**Secreted proteins in culture supernatants of Pseudomonas syringae pv. actinidiae in hrp-inducing medium**

Pseudomonas syringae pv. actinidiae causes bacterial canker of kiwifruit and, like related plant pathogens, uses a type III secretion system to deliver effector proteins into host cells. Bacteria grown overnight in rich medium were washed and transferred for 24 h to a minimal medium that mimics the leaf apoplast and induces the hrp (type III secretion) genes. Some cultures received 1% kiwifruit or tomato leaf extract, and incubation was at 18 or 28 °C. Cells were removed, and the proteins left in the culture supernatant were concentrated and identified.

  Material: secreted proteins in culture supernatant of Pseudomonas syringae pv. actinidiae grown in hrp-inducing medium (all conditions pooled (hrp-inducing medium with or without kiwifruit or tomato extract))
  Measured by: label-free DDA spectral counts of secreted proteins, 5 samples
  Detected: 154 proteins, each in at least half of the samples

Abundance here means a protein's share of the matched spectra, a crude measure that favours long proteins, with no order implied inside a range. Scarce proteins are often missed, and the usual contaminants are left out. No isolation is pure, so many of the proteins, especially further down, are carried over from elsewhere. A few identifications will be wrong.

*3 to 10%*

| Gene | Description |
| --- | --- |
| lsc1 | levansucrase |
| YA0595_01445 | Flagellin |
| YA0595_06420 | Amino acid ABC transporter substrate-binding protein |

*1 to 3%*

| Gene | Name |
| --- | --- |
| BW686_00735 | Probable periplasmic serine endoprotease DegP-like |
| BW686_00975 | Amino acid ABC transporter substrate-binding protein |
| BW686_25220 | DUF3455 domain-containing protein |
| fliD | Flagellar hook-associated protein 2 |
| GIV53_13750 | Extracellular solute-binding protein |
| IV02_28850 | Phospholipid-binding protein |
| SAMN05444065_11134 | Iron uptake system component EfeO |
| SAMN05444065_1315 | Uncharacterized lipoprotein YddW, UPF0748 family |
| YA0595_01920 | Extracellular solute-binding protein |
| YA0595_03605 | Outer membrane beta-barrel protein |
| YA0595_06755 | DUF3108 domain-containing protein |
| YA0595_06975 | Sugar ABC transporter substrate-binding protein |
| YA0595_07180 | TonB-dependent siderophore receptor |
| YA0595_07895 | OmpA family protein |
| YA0595_09390 | Polyamine ABC transporter substrate-binding protein |
| YA0595_09420 | Autotransporter domain-containing esterase |
| YA0595_10145 | UPF0312 protein YA0595_10145 |
| YA0595_10355 | OprD family outer membrane porin |
| YA0595_12980 | Glycoside hydrolase family 28 protein |
| YA0595_13215 | ABC transporter substrate-binding protein |
| YA0595_16715 | Carbohydrate porin |
| YA0595_17545 | Polyamine ABC transporter substrate-binding protein |
| YA0595_17825 | Branched-chain amino acid ABC transporter substrate-binding protein |
| YA0595_19830 | Transporter substrate-binding domain-containing protein |
| YA0595_22080 | Rhs family protein |
| YA0595_27605 | Outer membrane protein transport protein |

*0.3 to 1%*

| Gene | Name |
| --- | --- |
| BW686_18085 | DUF2059 domain-containing protein |
| BW686_22350 | Thioredoxin |
| CFBP3840_01780 | Negative regulator of flagellin synthesis |
| CFBP3840_01805 | Flagellar hook-associated protein 2 |
| CFBP3840_02901 | Uncharacterized protein |
| CFBP3840_03188 | Cold-shock protein |
| CFBP3840_03420 | Ligand-gated channel |
| CFBP3840_04345 | Amino acid ABC transporter substrate-binding protein |
| CFBP3840_05469 | Putative secreted protein |
| GIV53_04060 | ABC transporter substrate-binding protein |
| GIV53_22545 | Flagellin |
| GIV53_26610 | chorismate mutase |
| hrpZ | Harpin HrpZ |
| infC | Translation initiation factor IF-3 |
| IV02_21530 | Phosphate-binding protein PstS |
| modA | Molybdate ABC transporter substrate-binding protein |
| opgG | Glucans biosynthesis protein G |
| pal | Peptidoglycan-associated lipoprotein |
| SAMN05444065_101149 | Phospholipid transport system substrate-binding protein |
| SAMN05444065_106126 | Imipenem/basic amino acid-specific outer membrane pore |
| SAMN05444065_1128 | DUF4399 domain-containing protein |
| SAMN05444065_1314 | Lysozyme |
| SAMN05444505_101749 | Biotin carboxyl carrier protein of acetyl-CoA carboxylase |
| tcyJ | Cystine ABC transporter substrate-binding protein |
| YA0595_01450 | Flagellar protein FlaG |
| YA0595_01850 | Cupin-like domain protein |
| YA0595_03180 | Secreted protein |
| YA0595_04815 | ABC transporter substrate-binding protein |
| YA0595_05750 | Lipid A deacylase |
| YA0595_05875 | Lipoprotein |
| YA0595_06585 | Sulfate ABC transporter substrate-binding protein |
| YA0595_06655 | Dienelactone hydrolase family protein |
| YA0595_08115 | ABC transporter substrate-binding protein |
| YA0595_08420 | MetQ/NlpA family ABC transporter substrate-binding protein |
| YA0595_09080 | Pyrroloquinoline quinone biosynthesis protein PqqE |
| YA0595_13355 | L-arabinose-binding periplasmic protein |
| YA0595_13370 | Metal ABC transporter substrate-binding protein |
| YA0595_14510 | Sugar ABC transporter substrate-binding protein |
| YA0595_14515 | YgdI/YgdR family lipoprotein |
| YA0595_16015 | ABC transporter substrate-binding protein |
| YA0595_16690 | 2-dehydro-3-deoxy-phosphogluconate aldolase |
| YA0595_16735 | Carbohydrate ABC transporter substrate-binding protein |
| YA0595_17860 | Glycine zipper 2TM domain-containing protein |
| YA0595_18495 | Thiol:disulfide interchange protein |
| YA0595_19035 | FlxA-like protein |
| YA0595_19685 | Quorum-sensing-regulated virulence factor family protein |
| YA0595_20000 | Glutamate/aspartate ABC transporter substrate-binding protein |
| YA0595_21810 | Aldose 1-epimerase family protein |
| YA0595_22135 | Sulfate ABC transporter substrate-binding protein |
| YA0595_23600 | MetQ/NlpA family ABC transporter substrate-binding protein |
| YA0595_24330 | PepSY domain-containing protein |
| YA0595_25960 | Uncharacterized protein |
| YA0595_28420 | Sugar ABC transporter substrate-binding protein |

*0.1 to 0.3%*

| Gene | Description |
| --- | --- |
| A0A244EWY5 | Zinc-binding protein |
| aceF | Acetyltransferase component of pyruvate dehydrogenase complex |
| ACS77_19410 | Cold-shock DNA-binding protein family |
| BW686_00805 | DUF3034 family protein |
| BW686_06030 | DUF4440 domain-containing protein |
| BW686_11335 | Cold-shock protein |
| BW686_11675 | Dihydrolipoyllysine-residue succinyltransferase component of 2-oxoglutarate dehydrogenase complex |
| BW686_11895 | Lipoprotein |
| BW686_12135 | Porin |
| BW686_13260 | Capsid protein |
| BW686_16265 | Chromosome partitioning protein ParA |
| CFBP3840_01798 | Flagellar hook-associated protein 1 |
| CFBP3840_03016 | DUF3828 domain-containing protein |
| CFBP3840_05216 | RutC family protein in vnfA 5'region |
| CT157_20400 | Major outer membrane lipoprotein I |
| dppA1 | Periplasmic dipeptide transport protein |
| efeB | Deferrochelatase |
| flgE | Flagellar hook protein FlgE |
| GIV53_00070 | Substrate-binding domain-containing protein |
| GIV53_03875 | DUF541 domain-containing protein |
| GIW73_01245 | BON domain-containing protein |
| IV01_03710 | Membrane protein |
| IV02_02445 | Superoxide dismutase |
| lolA | Outer-membrane lipoprotein carrier protein |
| oprD | Porin D |
| osmE | Osmotically-inducible lipoprotein OsmE |
| pglA1 | Polygalacturonase |
| ppiA | Peptidyl-prolyl cis-trans isomerase |
| SAMN05444065_104259 | Dihydrolipoyllysine-residue succinyltransferase component of 2-oxoglutarate dehydrogenase complex |
| SAMN05444065_11656 | Flagellar hook-associated protein 2 |
| SAMN05444065_12040 | Glycine betaine/proline transport system substrate-binding protein |
| SAMN05444065_1316 | levansucrase |
| SAMN05444505_103114 | Phosphate-binding protein PstS |
| SAMN05444505_105261 | Uncharacterized conserved protein YecT, DUF1311 family |
| YA0595_01425 | Flagellar hook-associated protein 3 |
| YA0595_03960 | Uncharacterized protein |
| YA0595_06000 | OmpA family protein |
| YA0595_07395 | START domain-containing protein |
| YA0595_08045 | RidA family protein |
| YA0595_08195 | Lipoprotein |
| YA0595_12000 | Substrate-binding domain-containing protein |
| YA0595_12435 | TonB-dependent siderophore receptor |
| YA0595_13420 | DUF4174 domain-containing protein |
| YA0595_13485 | Copper chaperone PCu(A)C |
| YA0595_15315 | DUF3617 domain-containing protein |
| YA0595_18565 | Chorismate mutase |
| YA0595_18875 | DUF3757 domain-containing protein |
| YA0595_19350 | OmpA family protein |
| YA0595_21760 | Cellulase family glycosylhydrolase |
| YA0595_28025 | Mobilization protein |
| ybgF | Cell division coordinator CpoB |

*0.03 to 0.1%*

| Symbol | Protein name |
| --- | --- |
| BW686_21220 | Tail-specific protease |
| flgG | Flagellar basal-body rod protein FlgG |
| GIV53_00495 | Aldose 1-epimerase |
| GIV53_21850 | Selenate ABC transporter substrate-binding protein |
| IV01_05135 | H-NS histone |
| lptA | Lipopolysaccharide export system protein LptA |
| rplL | Large ribosomal subunit protein bL12 |
| SAMN05444065_101353 | Anti sigma-E protein, RseA |
| SAMN05444065_10148 | Dipeptide transport system substrate-binding protein |
| SAMN05444065_104120 | YgdI/YgdR family lipoprotein |
| SAMN05444065_105326 | L-cystine-binding protein /Diaminopimelate-binding protein |
| SAMN05444065_106254 | Beta-barrel assembly machine subunit BamC |
| SAMN05444065_10650 | DUF4197 domain-containing protein |
| SAMN05444505_101448 | Osmotically-inducible protein OsmY, contains BON domain |
| SAMN05444505_105305 | Phosphorylcholine phosphatase |
| YA0595_00750 | Glycine zipper domain-containing protein |
| YA0595_01195 | Glycine betaine ABC transporter substrate-binding protein |
| YA0595_05075 | DUF3298 domain-containing protein |
| YA0595_14460 | Secreted protein |
| YA0595_16775 | TonB-dependent hemoglobin/transferrin/lactoferrin family receptor |
| YA0595_27150 | Sugar ABC transporter substrate-binding protein |

Levansucrase, a secreted enzyme that builds fructan polymers from sucrose, ranks first alongside flagellin, with the flagellar cap protein FliD close behind. Much of the rest consists of periplasmic ABC transporter substrate-binding proteins, outer membrane porins and lipoproteins. Such proteins are typical of bacterial culture supernatants, where periplasmic leakage, outer membrane vesicles and some cell lysis add to truly secreted proteins. Values are each protein's share of the total spectral counts, not absolute amounts.